Mus musculus Tprg1 – Tumor protein p63-regulated gene 1 protein [Q8CB49]

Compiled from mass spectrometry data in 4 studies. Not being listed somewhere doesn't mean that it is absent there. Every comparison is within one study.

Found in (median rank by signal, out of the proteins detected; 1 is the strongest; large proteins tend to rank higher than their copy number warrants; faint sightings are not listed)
paw skin | no. 1800 of 6900 (2 studies, 1700 to 2000)

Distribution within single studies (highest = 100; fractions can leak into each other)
paw skin 100

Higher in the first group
RDEB vs wild type, 3-4 weeks old [forepaws of mice]: quantified only in RDEB 4 wk (n=3)
imiquimod with vehicle gel vs vehicle gel only [back skin of adult mice]: 1.7-fold (n=6)